== GMP synthase [glutamine-hydrolyzing] (Gmps), Rattus norvegicus ==

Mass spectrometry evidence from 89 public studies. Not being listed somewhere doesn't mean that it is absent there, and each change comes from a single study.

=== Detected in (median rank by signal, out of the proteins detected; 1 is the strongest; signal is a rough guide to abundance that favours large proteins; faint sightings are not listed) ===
• spermatids — #99 of 4200 (1 study)
• spermatocytes — #160 of 4300 (1 study)
• heart primordium — #350 of 7200 (1 study)
• primitive heart tube — #370 of 7100 (1 study)
• INS-1 cells — #340 of 5000 (1 study)
• Sertoli cells — #390 of 4400 (1 study)
• testis — #360 of 3000 (4 studies, 290 to 680)
• INS-1 832/13 cells — #380 of 3200 (1 study)
• RCS cells — #420 of 3400 (1 study)
• thymus — #500 of 3800 (1 study)
• neurointermediate lobe of pituitary — #710 of 7400 (2 studies, 650 to 770)
• PC12 cells — #500 of 3600 (3 studies, 250 to 1200)
• astrocytes — #530 of 3700 (1 study)
• cardiomyocytes — #520 of 3500 (4 studies, 450 to 1500)
• INS-1E cells — #750 of 6300 (2 studies, 680 to 830)
• lateral septum — #650 of 3800 (1 study)
• heart ventricle — #500 of 2100 (1 study)
• ovary — #630 of 2400 (1 study)
• cardiomyocyte-neuron co-culture — #690 of 2500 (1 study)
• cortical neurons — #800 of 3300 (2 studies, 710 to 900)
• cerebellar white matter — #980 of 4900 (1 study)
• spleen — #720 of 2600 (1 study)
• NR8383 cells — #870 of 3700 (2 studies, 590 to 1200)
• cerebellum molecular layer — #1000 of 5100 (1 study)
• R28 cells — #980 of 4200 (1 study)
• cultured neuronal cells — #1200 of 6300 (1 study)
• medial prefrontal cortex — #1000 of 4500 (1 study)
• prostate — #960 of 3900 (1 study)
• left ventricle — #1100 of 5400 (1 study)
• right ventricle — #1200 of 5300 (1 study)
• left atrium — #1200 of 5600 (1 study)
• oligodendrocyte precursor cells — #960 of 3400 (1 study)
• right atrium — #1200 of 5700 (1 study)
• cardiac fibroblasts — #880 of 2800 (1 study)
• cerebral cortex — #1100 of 3900 (1 study)
• visual cortex — #800 of 1900 (1 study)
• medial amygdala — #1300 of 4500 (1 study)
• nucleus accumbens — #1500 of 5900 (2 studies, 1100 to 1900)
• heart — #1300 of 4100 (10 studies, middle half 920 to 1400)
• skeletal muscle — #1000 of 2600 (2 studies, 820 to 1200)
• C6 cells — #730 of 1300 (1 study)
• lung — #1400 of 5100 (3 studies, 1100 to 2400)
• kidney — #1300 of 4000 (6 studies, 1100 to 2500)
• trigeminal ganglion — #1400 of 4800 (1 study)
• NR8383 macrophages — #750 of 1300 (1 study)
• hippocampus — #1400 of 4600 (8 studies, middle half 1100 to 1700)
• submandibular gland — #1400 of 4700 (1 study)
• brain — #1200 of 3200 (9 studies, middle half 1100 to 1600)
• liver — #1300 of 3500 (9 studies, middle half 1100 to 1500)
• frontal cortex — #1700 of 5800 (2 studies, 1500 to 1900)
• heart left ventricle — #1300 of 3300 (4 studies, 550 to 1500)
• spinal dorsal horn — #1000 of 1700 (1 study)
• muscle — #920 of 1400 (1 study)
• neocortex — #1400 of 3300 (1 study)
• spinal cord — #2000 of 5500 (4 studies, 1500 to 2400)
• bone marrow mesenchymal stromal cells — #2300 of 7300 (1 study)
• atrial cardiomyocytes — #2300 of 4400 (1 study)
• kidney tubules — #2700 of 5900 (1 study)
• glomerulus — #2900 of 6200 (1 study)

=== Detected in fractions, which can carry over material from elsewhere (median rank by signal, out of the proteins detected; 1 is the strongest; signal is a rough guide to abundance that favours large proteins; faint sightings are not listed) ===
• INS-1E cells, cytoplasm — #590 of 6800 (1 study)
• PC12 cells, culture medium — #470 of 1900 (1 study)
• INS-1E cells, membranes — #1700 of 9300 (1 study)
• L6 myoblasts, membranes — #1500 of 6200 (1 study)
• INS-1E cells, nucleus — #2100 of 9300 (1 study)
• frontal cortex, synaptosomes — #1900 of 6700 (1 study)

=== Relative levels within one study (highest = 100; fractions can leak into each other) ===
• testis 100, spleen 29, heart 26, skeletal muscle 23, down to lung 14
• testis 100, kidney 25, skeletal muscle 21, lung 17
• fractions of INS-1E cells: cytoplasm 100, whole 50, membranes 19, nucleus 17

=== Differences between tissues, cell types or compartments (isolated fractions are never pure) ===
• Rattus norvegicus | cardiac fibroblasts vs cardiomyocytes | 2.1× lower (n=3)
• femoral bone tissue of rats | defect callus with scaffold vs contralateral bone, diabetic rats, 21 days | 1.4× lower (n=4)
• Rattus norvegicus INS-1E cells | membrane fraction vs total lysate | 3.1× lower (n=3)
• Rattus norvegicus INS-1E cells | nucleus vs total lysate | 3.1× lower (n=3)
• Rattus norvegicus | lung vs kidney | 1.6× lower (n=4)
• Rattus norvegicus | skeletal muscle vs liver, both fresh frozen | 1.8× higher (n=4)
• Rattus norvegicus | testis vs liver, both fresh frozen | 6.2× higher (n=4)
• Rattus norvegicus | testis vs kidney | 4.1× higher (n=4)
• Rattus norvegicus | testis vs liver | 3.1× higher (n=3)